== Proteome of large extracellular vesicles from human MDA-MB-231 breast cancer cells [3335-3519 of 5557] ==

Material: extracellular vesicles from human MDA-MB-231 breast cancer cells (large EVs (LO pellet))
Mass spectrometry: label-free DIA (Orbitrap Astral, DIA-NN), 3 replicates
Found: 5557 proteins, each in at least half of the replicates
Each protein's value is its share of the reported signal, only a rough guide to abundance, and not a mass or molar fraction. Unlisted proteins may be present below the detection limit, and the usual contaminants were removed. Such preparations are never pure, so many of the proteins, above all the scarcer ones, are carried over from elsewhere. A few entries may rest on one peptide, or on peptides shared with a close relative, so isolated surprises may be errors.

GSTM1 (Glutathione S-transferase Mu 1) [P09488]: 20 ppm, usual location: cytoplasm; EFL1 (Elongation factor-like GTPase 1) [Q7Z2Z2]: 20 ppm, seen in 2 of 3; VPS28 (Vacuolar protein sorting-associated protein 28 homolog) [Q9UK41]: 20 ppm, usual location: cell membrane and late endosome membrane; ISY1 (Pre-mRNA-splicing factor ISY1 homolog) [Q9ULR0]: 20 ppm, usual location: nucleus; SHKBP1 (SH3KBP1-binding protein 1) [Q8TBC3]: 20 ppm, usual location: lysosome; DARS2 (Aspartate--tRNA ligase, mitochondrial) [Q6PI48]: 20 ppm, usual location: mitochondrion; SPAST (Spastin) [Q9UBP0]: 20 ppm, usual location: membrane and endoplasmic reticulum; COA1 (Cytochrome c oxidase assembly factor 1 homolog) [Q9GZY4]: 20 ppm, usual location: mitochondrion; RAB4B (Ras-related protein Rab-4B) [P61018]: 20 ppm, usual location: cell membrane and early endosome membrane; TGFB2 (Transforming growth factor beta-2 proprotein) [P61812]: 20 ppm, usual location: secreted and extracellular space; RPL39 (Large ribosomal subunit protein eL39) [P62891]: 20 ppm, usual location: cytoplasm; IFNAR1 (Interferon alpha/beta receptor 1) [P17181]: 20 ppm, usual location: cell membrane and late endosome; PPFIA1 (Liprin-alpha-1) [Q13136]: 20 ppm, usual location: cytoplasm and cell cortex; PLCD3 (1-phosphatidylinositol 4,5-bisphosphate phosphodiesterase delta-3) [Q8N3E9]: 20 ppm, usual location: membrane and cytoplasm; DNAJB14 (DnaJ homolog subfamily B member 14) [Q8TBM8]: 20 ppm, usual location: endoplasmic reticulum and nucleus; EBNA1BP2 (Probable rRNA-processing protein EBP2) [Q99848]: 20 ppm, usual location: nucleus and nucleolus; SDF2 (Stromal cell-derived factor 2) [Q99470]: 20 ppm, usual location: secreted; RETSAT (All-trans-retinol 13,14-reductase) [Q6NUM9]: 20 ppm, usual location: endoplasmic reticulum; MICA (MHC class I polypeptide-related sequence A) [Q29983]: 20 ppm, usual location: cell membrane and cytoplasm; AUP1 (Lipid droplet-regulating VLDL assembly factor AUP1) [Q9Y679]: 20 ppm, usual location: endoplasmic reticulum and lipid droplet; ME3 (NADP-dependent malic enzyme, mitochondrial) [Q16798]: 20 ppm, usual location: mitochondrion; ARFIP1 (Arfaptin-1) [P53367]: 20 ppm, usual location: Golgi; RECQL (ATP-dependent DNA helicase Q1) [P46063]: 20 ppm, usual location: nucleus.
BMPR2 (Bone morphogenetic protein receptor type-2) [Q13873]: 20 ppm, usual location: cell membrane; COMT (Catechol O-methyltransferase) [P21964]: 20 ppm, usual location: cytoplasm and cell membrane; POMT1 (Protein O-mannosyl-transferase 1) [Q9Y6A1]: 20 ppm, usual location: endoplasmic reticulum; KTN1 (Kinectin) [Q86UP2]: 20 ppm, usual location: endoplasmic reticulum; AMY1B (Alpha-amylase 1B) [P0DTE7]: 20 ppm, usual location: secreted; ZFR (Zinc finger RNA-binding protein) [Q96KR1]: 20 ppm, usual location: nucleus and cytoplasm; RAI14 (Ankycorbin) [Q9P0K7]: 20 ppm, usual location: cytoplasm and cytoskeleton; RABGEF1 (Rab5 GDP/GTP exchange factor) [Q9UJ41]: 20 ppm, usual location: cytoplasm and early endosome; PLRG1 (Pleiotropic regulator 1) [O43660]: 20 ppm, usual location: nucleus; IFI35 (Interferon-induced 35 kDa protein) [P80217]: 19 ppm, usual location: cytoplasm and nucleus; KPNA4 (Importin subunit alpha-3) [O00629]: 19 ppm, usual location: cytoplasm and nucleus; EDC4 (Enhancer of mRNA-decapping protein 4) [Q6P2E9]: 19 ppm, usual location: cytoplasm and p-body; HECTD1 (E3 ubiquitin-protein ligase HECTD1) [Q9ULT8]: 19 ppm; LUC7L3 (Luc7-like protein 3) [O95232]: 19 ppm, usual location: nucleus; VPS45 (Vacuolar protein sorting-associated protein 45) [Q9NRW7]: 19 ppm, usual location: Golgi and endosome membrane; LZIC (Protein LZIC) [Q8WZA0]: 19 ppm; EFHD1 (EF-hand domain-containing protein D1) [Q9BUP0]: 19 ppm, usual location: mitochondrion; SRP54 (Signal recognition particle subunit SRP54) [P61011]: 19 ppm, usual location: nucleus and cytoplasm; LTBP4 (Latent-transforming growth factor beta-binding protein 4) [Q8N2S1]: 19 ppm, usual location: secreted and extracellular space; DNAJA2 (DnaJ homolog subfamily A member 2) [O60884]: 19 ppm, usual location: membrane; MPZL2 (Myelin protein zero-like protein 2) [O60487]: 19 ppm, usual location: membrane; MGAT5 (Alpha-1,6-mannosylglycoprotein 6-beta-N-acetylglucosaminyltransferase A) [Q09328]: 19 ppm, usual location: Golgi and secreted; SHC1 (SHC-transforming protein 1) [P29353]: 19 ppm, usual location: cytoplasm and cell junction.
RALGAPA1 (Ral GTPase-activating protein subunit alpha-1) [Q6GYQ0]: 19 ppm, usual location: cytoplasm and nucleus; IL13RA1 (Interleukin-13 receptor subunit alpha-1) [P78552]: 19 ppm, usual location: membrane; GALNT10 (Polypeptide N-acetylgalactosaminyltransferase 10) [Q86SR1]: 19 ppm, usual location: Golgi; DHPS (Deoxyhypusine synthase) [P49366]: 19 ppm; PDGFRB (Platelet-derived growth factor receptor beta) [P09619]: 19 ppm, usual location: cell membrane and cytoplasmic vesicle; LUZP1 (Leucine zipper protein 1) [Q86V48]: 19 ppm, usual location: cytoplasm and cytoskeleton; EXOC5 (Exocyst complex component 5) [O00471]: 19 ppm, usual location: cytoplasm and midbody; CCS (Copper chaperone for superoxide dismutase) [O14618]: 19 ppm, usual location: cytoplasm; DBN1 (Drebrin) [Q16643]: 19 ppm, usual location: cytoplasm and cell projection; SLC25A17 (Peroxisomal membrane protein PMP34) [O43808]: 19 ppm, usual location: cytoplasm and peroxisome; ANGPTL2 (Angiopoietin-related protein 2) [Q9UKU9]: 19 ppm, usual location: secreted; SEC16A (Protein transport protein Sec16A) [O15027]: 19 ppm, usual location: endoplasmic reticulum and Golgi; USP10 (Ubiquitin carboxyl-terminal hydrolase 10) [Q14694]: 19 ppm, usual location: cytoplasm and nucleus; HDLBP (Vigilin) [Q00341]: 19 ppm, usual location: cytoplasm and nucleus; MBP (Myelin basic protein) [P02686]: 19 ppm, usual location: myelin membrane and nucleus; KCNH2 (Voltage-gated inwardly rectifying potassium channel KCNH2) [Q12809]: 19 ppm, usual location: cell membrane; HERC4 (Probable E3 ubiquitin-protein ligase HERC4) [Q5GLZ8]: 19 ppm, usual location: cytoplasm and cytosol; SHOC2 (Leucine-rich repeat protein SHOC-2) [Q9UQ13]: 19 ppm, usual location: cytoplasm and nucleus; NRF1 (Nuclear respiratory factor 1) [Q16656]: 19 ppm, usual location: nucleus; B3GNT2 (N-acetyllactosaminide beta-1,3-N-acetylglucosaminyltransferase 2) [Q9NY97]: 19 ppm, usual location: Golgi; SDF2L1 (Stromal cell-derived factor 2-like protein 1) [Q9HCN8]: 19 ppm, usual location: endoplasmic reticulum; MTMR2 (Phosphatidylinositol-3,5-bisphosphate 3-phosphatase MTMR2) [Q13614]: 19 ppm, usual location: cytoplasm and early endosome membrane; CLN5 (Bis(monoacylglycero)phosphate synthase CLN5) [O75503]: 19 ppm, usual location: lysosome and membrane.
CENPE (Centromere-associated protein E) [Q02224]: 19 ppm, usual location: chromosome and centromere; PITHD1 (PITH domain-containing protein 1) [Q9GZP4]: 19 ppm, usual location: cytoplasm; ANAPC4 (Anaphase-promoting complex subunit 4) [Q9UJX5]: 19 ppm, usual location: nucleus; GNL3 (Guanine nucleotide-binding protein-like 3) [Q9BVP2]: 19 ppm, usual location: nucleus and nucleolus; ECI2 (Enoyl-CoA delta isomerase 2) [O75521]: 19 ppm, usual location: mitochondrion and peroxisome; KCTD9 (BTB/POZ domain-containing protein KCTD9) [Q7L273]: 19 ppm; GAR1 (H/ACA ribonucleoprotein complex subunit 1) [Q9NY12]: 19 ppm, usual location: nucleus and nucleolus; CTH (Cystathionine gamma-lyase) [P32929]: 19 ppm, usual location: cytoplasm; CORO7 (Coronin-7) [P57737]: 19 ppm, usual location: Golgi and cytoplasmic vesicle; CSNK1A1 (Casein kinase I isoform alpha) [P48729]: 19 ppm, usual location: cytoplasm and cytoskeleton; FAM50A (Protein FAM50A) [Q14320]: 19 ppm, usual location: nucleus; NCBP1 (Nuclear cap-binding protein subunit 1) [Q09161]: 19 ppm, usual location: nucleus and cytoplasm; MAPKAPK3 (MAP kinase-activated protein kinase 3) [Q16644]: 19 ppm, usual location: nucleus and cytoplasm; MAP1S (Microtubule-associated protein 1S) [Q66K74]: 19 ppm, usual location: nucleus and cytoplasm; RPL28 (Large ribosomal subunit protein eL28) [P46779]: 19 ppm, usual location: cytoplasm; ARHGAP5 (Rho GTPase-activating protein 5) [Q13017]: 19 ppm, usual location: cytoplasm and cell membrane; TMEM185A (Transmembrane protein 185A) [Q8NFB2]: 19 ppm, usual location: cell projection and dendrite; ELP1 (Elongator complex protein 1) [O95163]: 19 ppm, usual location: cytoplasm and nucleus; PDCL (Phosducin-like protein) [Q13371]: 19 ppm, usual location: cell projection and cilium; NUP214 (Nuclear pore complex protein Nup214) [P35658]: 19 ppm, usual location: nucleus and nuclear pore complex; RHOB (Rho-related GTP-binding protein RhoB) [P62745]: 19 ppm, usual location: late endosome membrane and cell membrane; GATAD2A (Transcriptional repressor p66-alpha) [Q86YP4]: 19 ppm, usual location: nucleus and chromosome; LGALS8 (Galectin-8) [O00214]: 19 ppm, usual location: cytoplasmic vesicle and cytoplasm.
BCKDHB (2-oxoisovalerate dehydrogenase subunit beta, mitochondrial) [P21953]: 19 ppm, usual location: mitochondrion; CLSTN1 (Calsyntenin-1) [O94985]: 19 ppm, usual location: postsynaptic cell membrane and endoplasmic reticulum; PTRHD1 (Putative peptidyl-tRNA hydrolase PTRHD1) [Q6GMV3]: 19 ppm; SLC25A32 (Solute carrier family 25 member 32) [Q9H2D1]: 19 ppm, usual location: mitochondrion; WDR43 (WD repeat-containing protein 43) [Q15061]: 19 ppm, usual location: nucleus and nucleolus; SH3GLB1 (Endophilin-B1) [Q9Y371]: 19 ppm, usual location: cytoplasm and Golgi; DIP2C (Disco-interacting protein 2 homolog C) [Q9Y2E4]: 19 ppm; SNU13 (NHP2-like protein 1) [P55769]: 19 ppm, usual location: nucleus and nucleolus; NDUFA6 (NADH dehydrogenase [ubiquinone] 1 alpha subcomplex subunit 6) [P56556]: 19 ppm, usual location: mitochondrion; PHLDA1 (Pleckstrin homology-like domain family A member 1) [Q8WV24]: 19 ppm, usual location: cytoplasm and cytoplasmic vesicle; RAC2 (Ras-related C3 botulinum toxin substrate 2) [P15153]: 19 ppm, usual location: cytoplasm; SIL1 (Nucleotide exchange factor SIL1) [Q9H173]: 19 ppm, usual location: endoplasmic reticulum; NELFB (Negative elongation factor B) [Q8WX92]: 19 ppm, usual location: nucleus; THBD (Thrombomodulin) [P07204]: 19 ppm, usual location: membrane; HDHD5 (Haloacid dehalogenase-like hydrolase domain-containing 5) [Q9BXW7]: 19 ppm; TYMS (Thymidylate synthase) [P04818]: 19 ppm, usual location: nucleus and cytoplasm; AUH (Methylglutaconyl-CoA hydratase, mitochondrial) [Q13825]: 19 ppm, usual location: mitochondrion; LSM8 (U6 snRNA-associated Sm-like protein LSm8) [O95777]: 19 ppm, usual location: nucleus; SLC16A13 (Monocarboxylate transporter 13) [Q7RTY0]: 19 ppm, usual location: Golgi and cell membrane; NDC1 (Nucleoporin NDC1) [Q9BTX1]: 19 ppm, usual location: nucleus and nuclear pore complex; PPP2R1B (Serine/threonine-protein phosphatase 2A 65 kDa regulatory subunit A beta isoform) [P30154]: 19 ppm; FAM8A1 (Protein FAM8A1) [Q9UBU6]: 19 ppm, usual location: membrane; RTF1 (RNA polymerase-associated protein RTF1 homolog) [Q92541]: 19 ppm, usual location: nucleus and nucleoplasm.
GPAM (Glycerol-3-phosphate acyltransferase 1, mitochondrial) [Q9HCL2]: 19 ppm, usual location: mitochondrion; NAPG (Gamma-soluble NSF attachment protein) [Q99747]: 19 ppm, usual location: membrane and Golgi; EXOSC2 (Exosome complex component RRP4) [Q13868]: 18 ppm, usual location: cytoplasm and nucleus; SMAD5 (Mothers against decapentaplegic homolog 5) [Q99717]: 18 ppm, usual location: cytoplasm and nucleus; SF3B6 (Splicing factor 3B subunit 6) [Q9Y3B4]: 18 ppm, usual location: nucleus; PLAA (Phospholipase A-2-activating protein) [Q9Y263]: 18 ppm, usual location: nucleus and cytoplasm; KRIT1 (Krev interaction trapped protein 1) [O00522]: 18 ppm, usual location: cytoplasm and cytoskeleton; LAT2 (Linker for activation of T-cells family member 2) [Q9GZY6]: 18 ppm, seen in 2 of 3, usual location: cell membrane; VPS37B (Vacuolar protein sorting-associated protein 37B) [Q9H9H4]: 18 ppm, usual location: late endosome membrane; SHBG (Sex hormone-binding globulin) [P04278]: 18 ppm, usual location: secreted; UQCC2 (Ubiquinol-cytochrome c reductase complex assembly factor 2) [Q9BRT2]: 18 ppm, usual location: mitochondrion; GMPR2 (GMP reductase 2) [Q9P2T1]: 18 ppm; DOCK11 (Dedicator of cytokinesis protein 11) [Q5JSL3]: 18 ppm, seen in 2 of 3; TSC22D2 (TSC22 domain family protein 2) [O75157]: 18 ppm; SP140L (Nuclear body protein SP140-like protein) [Q9H930]: 18 ppm; FZD1 (Frizzled-1) [Q9UP38]: 18 ppm, usual location: cell membrane; CLASP2 (CLIP-associating protein 2) [O75122]: 18 ppm, usual location: cytoplasm and cytoskeleton; MTG2 (Mitochondrial ribosome-associated GTPase 2) [Q9H4K7]: 18 ppm, usual location: mitochondrion; PCCB (Propionyl-CoA carboxylase beta chain, mitochondrial) [P05166]: 18 ppm, usual location: mitochondrion; RELA (Transcription factor p65) [Q04206]: 18 ppm, usual location: nucleus and cytoplasm; LPP (Lipoma-preferred partner) [Q93052]: 18 ppm, usual location: nucleus and cytoplasm; GATB (Glutamyl-tRNA(Gln) amidotransferase subunit B, mitochondrial) [O75879]: 18 ppm, usual location: mitochondrion; ISCA2 (Iron-sulfur cluster assembly 2 homolog, mitochondrial) [Q86U28]: 18 ppm, usual location: mitochondrion.
SEC13 (Protein SEC13 homolog) [P55735]: 18 ppm, usual location: cytoplasmic vesicle and copii-coated vesicle membrane; EIF2B2 (Translation initiation factor eIF2B subunit beta) [P49770]: 18 ppm, usual location: cytoplasm and cytosol; MSH2 (DNA mismatch repair protein Msh2) [P43246]: 18 ppm, usual location: nucleus and chromosome; NUMA1 (Nuclear mitotic apparatus protein 1) [Q14980]: 18 ppm, usual location: nucleus and nucleoplasm; DMAC2 (Distal membrane-arm assembly complex protein 2) [Q9NW81]: 18 ppm, usual location: mitochondrion; PXDN (Peroxidasin homolog) [Q92626]: 18 ppm, usual location: secreted and extracellular space; GNPAT (Dihydroxyacetone phosphate acyltransferase) [O15228]: 18 ppm, usual location: peroxisome; USP8 (Ubiquitin carboxyl-terminal hydrolase 8) [P40818]: 18 ppm, usual location: cytoplasm and nucleus; DDX18 (ATP-dependent RNA helicase DDX18) [Q9NVP1]: 18 ppm, usual location: nucleus and nucleolus; ARHGAP17 (Rho GTPase-activating protein 17) [Q68EM7]: 18 ppm, usual location: membrane and cytoplasm; OSBPL9 (Oxysterol-binding protein-related protein 9) [Q96SU4]: 18 ppm, usual location: late endosome membrane and Golgi; TBC1D15 (TBC1 domain family member 15) [Q8TC07]: 18 ppm, usual location: cytoplasm; NUP37 (Nucleoporin Nup37) [Q8NFH4]: 18 ppm, usual location: chromosome and centromere; PLD1 (Phospholipase D1) [Q13393]: 18 ppm, usual location: cytoplasm and perinuclear region; ST7 (Suppressor of tumorigenicity 7 protein) [Q9NRC1]: 18 ppm, usual location: membrane; SLC35F6 (Solute carrier family 35 member F6) [Q8N357]: 18 ppm, usual location: mitochondrion and lysosome; PALM2AKAP2 (PALM2-AKAP2 fusion protein) [Q9Y2D5]: 18 ppm, usual location: apical cell membrane; ATPSCKMT (ATP synthase subunit C lysine N-methyltransferase) [Q6P4H8]: 18 ppm, usual location: mitochondrion; AIMP1 (Aminoacyl tRNA synthase complex-interacting multifunctional protein 1) [Q12904]: 18 ppm, usual location: nucleus and cytoplasm; NHLRC2 (NHL repeat-containing protein 2) [Q8NBF2]: 18 ppm, usual location: cytoplasm and cytosol; CKM (Creatine kinase M-type) [P06732]: 18 ppm, usual location: cytoplasm; ARL8A (ADP-ribosylation factor-like protein 8A) [Q96BM9]: 18 ppm, usual location: late endosome membrane and lysosome; RCC1L (RCC1-like G exchanging factor-like protein) [Q96I51]: 18 ppm, usual location: mitochondrion.
C11orf54 (Ester hydrolase C11orf54) [Q9H0W9]: 18 ppm, usual location: nucleus and cytoplasm; POLR1A (DNA-directed RNA polymerase I subunit RPA1) [O95602]: 18 ppm, usual location: nucleus and nucleolus; PEA15 (Astrocytic phosphoprotein PEA-15) [Q15121]: 18 ppm, usual location: cytoplasm; MTM1 (Myotubularin) [Q13496]: 18 ppm, usual location: cytoplasm and cell membrane; ARFGEF2 (Brefeldin A-inhibited guanine nucleotide-exchange protein 2) [Q9Y6D5]: 18 ppm, usual location: cytoplasm and membrane; UACA (Uveal autoantigen with coiled-coil domains and ankyrin repeats) [Q9BZF9]: 18 ppm, usual location: nucleus and cytoplasm; OSMR (Oncostatin-M-specific receptor subunit beta) [Q99650]: 18 ppm, usual location: membrane; EXOC6B (Exocyst complex component 6B) [Q9Y2D4]: 18 ppm; PAPSS1 (Bifunctional 3'-phosphoadenosine 5'-phosphosulfate synthase 1) [O43252]: 18 ppm; IPO8 (Importin-8) [O15397]: 18 ppm, usual location: cytoplasm and nucleus; SORL1 (Sortilin-related receptor) [Q92673]: 18 ppm, usual location: Golgi and endosome membrane; MIEN1 (Migration and invasion enhancer 1) [Q9BRT3]: 18 ppm, usual location: cytoplasm and cytosol; EWSR1 (RNA-binding protein EWS) [Q01844]: 18 ppm, usual location: nucleus and cytoplasm; RANBP9 (Ran-binding protein 9) [Q96S59]: 18 ppm, usual location: cytoplasm and nucleus; KLC1 (Kinesin light chain 1) [Q07866]: 18 ppm, usual location: cell projection and growth cone; ATM (Serine-protein kinase ATM) [Q13315]: 18 ppm, usual location: nucleus and cytoplasmic vesicle; TES (Testin) [Q9UGI8]: 18 ppm, usual location: cytoplasm and cell junction; NOL3 (Nucleolar protein 3) [O60936]: 18 ppm, usual location: nucleus and nucleolus; CUL7 (Cullin-7) [Q14999]: 18 ppm, usual location: cytoplasm and cytoskeleton; MCM7 (DNA replication licensing factor MCM7) [P33993]: 18 ppm, usual location: nucleus and chromosome; NME6 (Nucleoside diphosphate kinase 6) [O75414]: 18 ppm; RRM1 (Ribonucleoside-diphosphate reductase large subunit) [P23921]: 18 ppm, usual location: cytoplasm; THNSL1 (Threonine synthase-like 1) [Q8IYQ7]: 18 ppm.
QTRT1 (Queuine tRNA-ribosyltransferase catalytic subunit 1) [Q9BXR0]: 18 ppm, usual location: cytoplasm and mitochondrion.